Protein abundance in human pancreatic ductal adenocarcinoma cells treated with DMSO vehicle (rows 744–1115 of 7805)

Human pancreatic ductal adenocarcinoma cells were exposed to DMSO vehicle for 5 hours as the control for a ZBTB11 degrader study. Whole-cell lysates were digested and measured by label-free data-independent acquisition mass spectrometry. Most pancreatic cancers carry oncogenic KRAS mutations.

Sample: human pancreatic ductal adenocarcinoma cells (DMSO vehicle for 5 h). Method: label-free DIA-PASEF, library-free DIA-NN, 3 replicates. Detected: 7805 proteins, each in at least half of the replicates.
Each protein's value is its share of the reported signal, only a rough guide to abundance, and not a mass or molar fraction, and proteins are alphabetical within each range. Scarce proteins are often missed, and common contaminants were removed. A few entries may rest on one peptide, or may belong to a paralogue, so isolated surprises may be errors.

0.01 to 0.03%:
Putative protein-lysine deacylase ABHD14B (ABHD14B)
Complex I assembly factor ACAD9, mitochondrial (ACAD9)
Short/branched chain specific acyl-CoA dehydrogenase, mitochondrial (ACADSB)
Acyl-coenzyme A thioesterase 13 (ACOT13)
Acyl-coenzyme A thioesterase 9, mitochondrial (ACOT9)
Disintegrin and metalloproteinase domain-containing protein 10 (ADAM10)
Adenylosuccinate synthetase isozyme 2 (ADSS2)
Mitochondrial inner membrane m-AAA protease component AFG3L2 (AFG3L2)
S-adenosylhomocysteine hydrolase-like protein 1 (AHCYL1)
Aflatoxin B1 aldehyde reductase member 2 (AKR7A2)
Delta-1-pyrroline-5-carboxylate synthase (ALDH18A1)
Aldehyde dehydrogenase X, mitochondrial (ALDH1B1)
Aldehyde dehydrogenase family 3 member A2 (ALDH3A2)
Annexin A4 (ANXA4)
AP-2 complex subunit beta (AP2B1)
DNA repair nuclease/redox regulator APEX1 (APEX1)
MICOS complex subunit MIC26 (APOO)
Amyloid-beta precursor protein (APP)
AT-rich interactive domain-containing protein 4B (ARID4B)
ADP-ribosylation factor-like protein 3 (ARL3)
PRA1 family protein 3 (ARL6IP5)
Actin-related protein 2/3 complex subunit 2 (ARPC2)
Actin-related protein 2/3 complex subunit 3 (ARPC3)
Actin-related protein 2/3 complex subunit 5-like protein (ARPC5L)
Sarcoplasmic/endoplasmic reticulum calcium ATPase 2 (ATP2A2)
ATP synthase peripheral stalk subunit b, mitochondrial (ATP5PB)
V-type proton ATPase subunit B, brain isoform (ATP6V1B2)
Methylglutaconyl-CoA hydratase, mitochondrial (AUH)
Apoptosis regulator BAX (BAX)
Basal cell adhesion molecule (BCAM)
Bcl-2-associated transcription factor 1 (BCLAF1)
Ribosome biogenesis protein BOP1 (BOP1)
Ribosome biogenesis protein BRX1 homolog (BRIX1)
eIF5-mimic protein 1 (BZW2)
Uncharacterized protein C11orf98 (C11orf98)
Calcium-binding protein 39-like (CAB39L)
Macrophage-capping protein (CAPG)
Calpain-2 catalytic subunit (CAPN2)
Caprin-1 (CAPRIN1)
F-actin-capping protein subunit alpha-2 (CAPZA2)
Histone-arginine methyltransferase CARM1 (CARM1)
Coiled-coil domain-containing protein 124 (CCDC124)
CD2 antigen cytoplasmic tail-binding protein 2 (CD2BP2)
CD9 antigen (CD9)
Cyclin-dependent kinase 1 (CDK1)
Cofilin-2 (CFL2)
MICOS complex subunit MIC19 (CHCHD3)
Chromodomain-helicase-DNA-binding protein 4 (CHD4)
Protein cholesin (CHLSN)
Chromatin target of PRMT1 protein (CHTOP)
ATP-dependent clpX-like chaperone, mitochondrial (CLPX)
UMP-CMP kinase (CMPK1)
Coatomer subunit beta' (COPB2)
COP9 signalosome complex subunit 4 (COPS4)
COP9 signalosome complex subunit 8 (COPS8)
Coatomer subunit zeta-1 (COPZ1)
Coronin-1C (CORO1C)
Coactosin-like protein (COTL1)
Cleavage and polyadenylation specificity factor subunit 6 (CPSF6)
Crk-like protein (CRKL)
Quinone oxidoreductase (CRYZ)
Cold shock domain-containing protein E1 (CSDE1)
Cystatin-B (CSTB)
Catenin alpha-1 (CTNNA1)
CTP synthase 1 (CTPS1)
Cathepsin B (CTSB)
Src substrate cortactin (CTTN)
NADH-cytochrome b5 reductase 3 (CYB5R3)
Cytochrome c1, heme protein, mitochondrial (CYC1)
Cytoplasmic FMR1-interacting protein 1 (CYFIP1)
CYFIP-related Rac1 interactor B (CYRIB)
Dynactin subunit 2 (DCTN2)
L-xylulose reductase (DCXR)
DNA damage-binding protein 1 (DDB1)
ATP-dependent RNA helicase DDX1 (DDX1)
ATP-dependent RNA helicase DDX19A (DDX19A)
Probable ATP-dependent RNA helicase DDX23 (DDX23)
ATP-dependent RNA helicase DDX3X (DDX3X)
ATP-dependent RNA helicase DDX42 (DDX42)
Probable ATP-dependent RNA helicase DDX56 (DDX56)
Probable ATP-dependent RNA helicase DDX6 (DDX6)
Dihydrofolate reductase (DHFR)
H/ACA ribonucleoprotein complex subunit DKC1 (DKC1)
Dihydrolipoyl dehydrogenase, mitochondrial (DLD)
DnaJ homolog subfamily B member 1 (DNAJB1)
DnaJ homolog subfamily C member 7 (DNAJC7)
DnaJ homolog subfamily C member 8 (DNAJC8)
Deoxynucleotidyltransferase terminal-interacting protein 2 (DNTTIP2)
Dedicator of cytokinesis protein 11 (DOCK11)
Dipeptidyl peptidase 9 (DPP9)
Dihydropyrimidine dehydrogenase [NADP(+)] (DPYD)
Dihydropyrimidinase-related protein 2 (DPYSL2)
Dystonin (DST)
Thymidylate kinase (DTYMK)
Cytoplasmic dynein 1 light intermediate chain 2 (DYNC1LI2)
Probable rRNA-processing protein EBP2 (EBNA1BP2)
3-beta-hydroxysteroid-Delta(8),Delta(7)-isomerase (EBP)
Enhancer of mRNA-decapping protein 4 (EDC4)
Endothelial differentiation-related factor 1 (EDF1)
EH domain-containing protein 1 (EHD1)
Interferon-induced, double-stranded RNA-activated protein kinase (EIF2AK2)
Eukaryotic translation initiation factor 3 subunit D (EIF3D)
Eukaryotic translation initiation factor 3 subunit J (EIF3J)
Eukaryotic initiation factor 4A-III (EIF4A3)
Eukaryotic translation initiation factor 4B (EIF4B)
Eukaryotic translation initiation factor 4E (EIF4E)
Eukaryotic translation initiation factor 4 gamma 1 (EIF4G1)
Elongin-B (ELOB)
Elongin-C (ELOC)
ER membrane protein complex subunit 1 (EMC1)
Ribosomal RNA small subunit methyltransferase NEP1 (EMG1)
Epidermal growth factor receptor kinase substrate 8-like protein 2 (EPS8L2)
Erlin-2 (ERLIN2)
ERO1-like protein alpha (ERO1A)
Extended synaptotagmin-2 (ESYT2)
Exocyst complex component 4 (EXOC4)
Exosome complex component MTR3 (EXOSC6)
Phenylalanine--tRNA ligase beta subunit (FARSB)
Farnesyl pyrophosphate synthase (FDPS)
Four and a half LIM domains protein 2 (FHL2)
Peptidyl-prolyl cis-trans isomerase FKBP2 (FKBP2)
Peptidyl-prolyl cis-trans isomerase FKBP8 (FKBP8)
Protein flightless-1 homolog (FLII)
Flotillin-1 (FLOT1)
Far upstream element-binding protein 3 (FUBP3)
Lysosomal alpha-glucosidase (GAA)
Rab GDP dissociation inhibitor alpha (GDI1)
Gem-associated protein 5 (GEMIN5)
ATPase GET3 (GET3)
Guanine nucleotide-binding protein G(i) subunit alpha-2 (GNAI2)
Guanine nucleotide-binding protein G(s) subunit alpha isoforms XLas (GNAS)
Glucosamine 6-phosphate N-acetyltransferase (GNPNAT1)
Golgi reassembly-stacking protein 2 (GORASP2)
Glycerol-3-phosphate dehydrogenase, mitochondrial (GPD2)
COP9 signalosome complex subunit 1 (GPS1)
Probable glutathione peroxidase 8 (GPX8)
Glyoxylate reductase/hydroxypyruvate reductase (GRHPR)
Hydroxyacyl-coenzyme A dehydrogenase, mitochondrial (HADH)
Histidine--tRNA ligase, cytoplasmic (HARS1)
Protein HEXIM1 (HEXIM1)
Adenosine 5'-monophosphoramidase HINT1 (HINT1)
HLA class I histocompatibility antigen, alpha chain E (HLA-E)
High mobility group protein B3 (HMGB3)
Heterogeneous nuclear ribonucleoprotein F (HNRNPF)
Heterogeneous nuclear ribonucleoprotein U-like protein 2 (HNRNPUL2)
Heterochromatin protein 1-binding protein 3 (HP1BP3)
3-hydroxyacyl-CoA dehydrogenase type-2 (HSD17B10)
Very-long-chain 3-oxoacyl-CoA reductase (HSD17B12)
Hydroxysteroid dehydrogenase-like protein 2 (HSDL2)
Isocitrate dehydrogenase [NAD] subunit alpha, mitochondrial (IDH3A)
Insulin-like growth factor 2 mRNA-binding protein 2 (IGF2BP2)
Importin-5 (IPO5)
Lysine--tRNA ligase (KARS1)
Importin subunit alpha-3 (KPNA4)
GTPase KRas (KRAS)
Ribosomal biogenesis protein LAS1L (LAS1L)
Galectin-3-binding protein (LGALS3BP)
LIM domain and actin-binding protein 1 (LIMA1)
Leucine-rich repeat-containing protein 47 (LRRC47)
Protein LSM12 (LSM12)
U6 snRNA-associated Sm-like protein LSm6 (LSM6)
Putative RNA-binding protein Luc7-like 2 (LUC7L2)
Luc7-like protein 3 (LUC7L3)
Core histone macro-H2A.2 (MACROH2A2)
Mitotic spindle assembly checkpoint protein MAD2A (MAD2L1)
Dual specificity mitogen-activated protein kinase kinase 2 (MAP2K2)
Methionine--tRNA ligase, cytoplasmic (MARS1)
Methionine adenosyltransferase 2 subunit beta (MAT2B)
DNA replication licensing factor MCM2 (MCM2)
DNA replication licensing factor MCM3 (MCM3)
DNA replication licensing factor MCM4 (MCM4)
DNA replication licensing factor MCM6 (MCM6)
NADP-dependent malic enzyme (ME1)
Proliferation marker protein Ki-67 (MKI67)
Mannosyl-oligosaccharide glucosidase (MOGS)
Large ribosomal subunit protein uL11m (MRPL11)
Large ribosomal subunit protein bL17m (MRPL17)
Large ribosomal subunit protein uL24m (MRPL24)
Large ribosomal subunit protein mL38 (MRPL38)
Small ribosomal subunit protein mS23 (MRPS23)
Ribosome-recycling factor, mitochondrial (MRRF)
DNA mismatch repair protein Msh6 (MSH6)
Mitochondrial carrier homolog 2 (MTCH2)
Exosome RNA helicase MTR4 (MTREX)
Metaxin-1 (MTX1)
Unconventional myosin-Ic (MYO1C)
Alpha-N-acetylglucosaminidase (NAGLU)
Nucleosome assembly protein 1-like 4 (NAP1L4)
Alpha-soluble NSF attachment protein (NAPA)
RNA cytidine acetyltransferase (NAT10)
Nuclear cap-binding protein subunit 1 (NCBP1)
Nuclear cap-binding protein subunit 2 (NCBP2)
Nck-associated protein 1 (NCKAP1)
NADH dehydrogenase [ubiquinone] 1 alpha subcomplex assembly factor 2 (NDUFAF2)
NADH dehydrogenase [ubiquinone] iron-sulfur protein 2, mitochondrial (NDUFS2)
NADH dehydrogenase [ubiquinone] iron-sulfur protein 3, mitochondrial (NDUFS3)
Ubiquitin-like protein NEDD8 (NEDD8)
Na(+)/H(+) exchange regulatory cofactor NHE-RF1 (NHERF1)
Omega-amidase NIT2 (NIT2)
Notchless protein homolog 1 (NLE1)
Nucleolar protein 11 (NOL11)
Vesicle-fusing ATPase (NSF)
NSFL1 cofactor p47 (NSFL1C)
NudC domain-containing protein 2 (NUDCD2)
Nuclear pore complex protein Nup155 (NUP155)
Nuclear RNA export factor 1 (NXF1)
Protein O-GlcNAcase (OGA)
2-oxoglutarate dehydrogenase complex component E1 (OGDH)
Opioid growth factor receptor (OGFR)
Serine/threonine-protein kinase OSR1 (OXSR1)
Polyadenylate-binding protein 4 (PABPC4)
Platelet-activating factor acetylhydrolase IB subunit beta (PAFAH1B1)
Serine/threonine-protein kinase PAK 2 (PAK2)
Protein PBDC1 (PBDC1)
Lymphokine-activated killer T-cell-originated protein kinase (PBK)
Protein-L-isoaspartate(D-aspartate) O-methyltransferase (PCMT1)
Choline-phosphate cytidylyltransferase A (PCYT1A)
Protein RRP5 homolog (PDCD11)
Programmed cell death protein 6 (PDCD6)
Programmed cell death 6-interacting protein (PDCD6IP)
Sister chromatid cohesion protein PDS5 homolog A (PDS5A)
Pyridoxal kinase (PDXK)
Proline-, glutamic acid- and leucine-rich protein 1 (PELP1)
Pescadillo homolog (PES1)
Phosphoribosylformylglycinamidine synthase (PFAS)
ATP-dependent 6-phosphofructokinase, liver type (PFKL)
ATP-dependent 6-phosphofructokinase, muscle type (PFKM)
Phosphatidylinositol transfer protein beta isoform (PITPNB)
Purine nucleoside phosphorylase (PNP)
Polyribonucleotide nucleotidyltransferase 1, mitochondrial (PNPT1)
Podocalyxin (PODXL)
DNA-directed RNA polymerases I, II, and III subunit RPABC1 (POLR2E)
Peptidyl-prolyl cis-trans isomerase-like 1 (PPIL1)
cAMP-dependent protein kinase type II-alpha regulatory subunit (PRKAR2A)
U4/U6 small nuclear ribonucleoprotein Prp3 (PRPF3)
Pre-mRNA-processing factor 40 homolog A (PRPF40A)
Ribose-phosphate pyrophosphokinase 2 (PRPS2)
Proteasome subunit alpha type-4 (PSMA4)
Proteasome subunit beta type-3 (PSMB3)
Proteasome subunit beta type-7 (PSMB7)
26S proteasome regulatory subunit 6B (PSMC4)
26S proteasome non-ATPase regulatory subunit 12 (PSMD12)
26S proteasome non-ATPase regulatory subunit 5 (PSMD5)
26S proteasome non-ATPase regulatory subunit 6 (PSMD6)
Proteasome activator complex subunit 2 (PSME2)
Proteasome inhibitor PI31 subunit (PSMF1)
Proteasome assembly chaperone 1 (PSMG1)
Paraspeckle component 1 (PSPC1)
Polypyrimidine tract-binding protein 2 (PTBP2)
Receptor-type tyrosine-protein phosphatase F (PTPRF)
Pumilio homolog 3 (PUM3)
Periodic tryptophan protein 2 homolog (PWP2)
Glycogen phosphorylase, liver form (PYGL)
Ras-related protein Rab-13 (RAB13)
Ras-related protein Rab-14 (RAB14)
Ras-related protein Rab-1B (RAB1B)
Ras-related protein Rab-33B (RAB33B)
Ras-related protein Rab-6B (RAB6B)
Ras-related protein Ral-B (RALB)
Ras-related protein Rap-1A (RAP1A)
Histone-binding protein RBBP7 (RBBP7)
RNA-binding protein 10 (RBM10)
RNA-binding protein 12 (RBM12)
RNA-binding protein 25 (RBM25)
RNA-binding protein 27 (RBM27)
RNA-binding protein 4 (RBM4)
Retinol dehydrogenase 11 (RDH11)
Radixin (RDX)
Replication factor C subunit 4 (RFC4)
Rho-related GTP-binding protein RhoC (RHOC)
Aminopeptidase B (RNPEP)
Replication protein A 70 kDa DNA-binding subunit (RPA1)
Ribosome production factor 2 homolog (RPF2)
Large ribosomal subunit protein eL19 (RPL19)
Large ribosomal subunit protein eL39 (RPL39/RPL39P5)
Dolichyl-diphosphooligosaccharide--protein glycosyltransferase subunit 2 (RPN2)
Ribosome-binding protein 1 (RRBP1)
Ribosomal RNA processing protein 1 homolog B (RRP1B)
RNA-splicing ligase RtcB homolog (RTCB)
Protein S100-A10 (S100A10)
SUMO-activating enzyme subunit 1 (SAE1)
Scaffold attachment factor B1 (SAFB)
Sorting and assembly machinery component 50 homolog (SAMM50)
Ribosome maturation protein SBDS (SBDS)
Protein strawberry notch homolog 1 (SBNO1)
Secretory carrier-associated membrane protein 4 (SCAMP4)
Lysosome membrane protein 2 (SCARB2)
Protein scribble homolog (SCRIB)
Signal peptidase complex catalytic subunit SEC11A (SEC11A)
Protein SEC13 homolog (SEC13)
Protein transport protein Sec24A (SEC24A)
Septin-7 (SEPTIN7)
Serpin B6 (SERPINB6)
Splicing factor 1 (SF1)
Splicing factor 3B subunit 4 (SF3B4)
Small glutamine-rich tetratricopeptide repeat-containing protein alpha (SGTA)
Endophilin-A2 (SH3GL1)
SHC-transforming protein 1 (SHC1)
Neutral amino acid transporter B(0) (SLC1A5)
Tricarboxylate transport protein, mitochondrial (SLC25A1)
STE20-like serine/threonine-protein kinase (SLK)
Structural maintenance of chromosomes protein 3 (SMC3)
Spermine synthase (SMS)
WD40 repeat-containing protein SMU1 (SMU1)
Small nuclear ribonucleoprotein E (SNRPE)
Putative small nuclear ribonucleoprotein G-like protein 15 (SNRPGP15/SNRPG)
Superoxide dismutase [Mn], mitochondrial (SOD2)
Protein SON (SON)
C-Jun-amino-terminal kinase-interacting protein 4 (SPAG9)
Protein spinster homolog 1 (SPNS1)
Sorcin (SRI)
Signal recognition particle subunit SRP68 (SRP68)
Signal recognition particle receptor subunit beta (SRPRB)
Serine/arginine-rich splicing factor 5 (SRSF5)
Translocon-associated protein subunit alpha (SSR1)
Translocon-associated protein subunit delta (SSR4)
Signal transducer and activator of transcription 1-alpha/beta (STAT1)
Double-stranded RNA-binding protein Staufen homolog 1 (STAU1)
Serine/threonine-protein kinase 24 (STK24)
Succinate--CoA ligase [GDP-forming] subunit beta, mitochondrial (SUCLG2)
Protein SGT1 homolog (SUGT1)
ATP-dependent RNA helicase SUPV3L1, mitochondrial (SUPV3L1)
TAR DNA-binding protein 43 (TARDBP)
Threonine--tRNA ligase, mitochondrial (TARS2)
Tubulin-folding cofactor B (TBCB)
Transcription elongation regulator 1 (TCERG1)
Testis-expressed protein 10 (TEX10)
THO complex subunit 2 (THOC2)
Nucleolysin TIAR (TIAL1)
Mitochondrial import inner membrane translocase subunit TIM44 (TIMM44)
Transmembrane emp24 domain-containing protein 9 (TMED9)
Protein disulfide-isomerase TMX3 (TMX3)
Mitochondrial import receptor subunit TOM40 homolog (TOMM40)
Nucleoprotein TPR (TPR)
Transformer-2 protein homolog beta (TRA2B)
tRNA methyltransferase 10 homolog C (TRMT10C)
tRNA (adenine(58)-N(1))-methyltransferase catalytic subunit TRMT61A (TRMT61A)
Tetratricopeptide repeat protein 1 (TTC1)
Tubulin--tyrosine ligase-like protein 12 (TTLL12)
Tubulin gamma-1 chain (TUBG1)
Thioredoxin (TXN)
Splicing factor U2AF 65 kDa subunit (U2AF2)
Ubiquitin-conjugating enzyme E2 L3 (UBE2L3)
Ubiquitin-conjugating enzyme E2 N (UBE2N)
Ubiquitin-conjugating enzyme E2 variant 2 (UBE2V2)
Ubiquitin-like domain-containing CTD phosphatase 1 (UBLCP1)
UBX domain-containing protein 4 (UBXN4)
Ubiquitin carboxyl-terminal hydrolase isozyme L5 (UCHL5)
Uridine-cytidine kinase 2 (UCK2)
Ubiquitin-fold modifier 1 (UFM1)
UDP-glucose:glycoprotein glucosyltransferase 1 (UGGT1)
UTP--glucose-1-phosphate uridylyltransferase (UGP2)
Uridine 5'-monophosphate synthase (UMPS)
Regulator of nonsense transcripts 1 (UPF1)
General vesicular transport factor p115 (USO1)
Ubiquitin carboxyl-terminal hydrolase 10 (USP10)
Ubiquitin carboxyl-terminal hydrolase 7 (USP7)
U3 small nucleolar RNA-associated protein 15 homolog (UTP15)
U3 small nucleolar RNA-associated protein 18 homolog (UTP18)
UV radiation resistance-associated gene protein (UVRAG)
Synaptic vesicle membrane protein VAT-1 homolog (VAT1)
Prefoldin subunit 3 (VBP1)
Ribosome biogenesis protein WDR12 (WDR12)
WD repeat-containing protein 18 (WDR18)
WD repeat-containing protein 36 (WDR36)
WD repeat-containing protein 5 (WDR5)
Methylosome protein WDR77 (WDR77)
Exportin-7 (XPO7)
Exportin-T (XPOT)
5'-3' exoribonuclease 2 (XRN2)
BUB3-interacting and GLEBS motif-containing protein ZNF207 (ZNF207)
DBIRD complex subunit ZNF326 (ZNF326)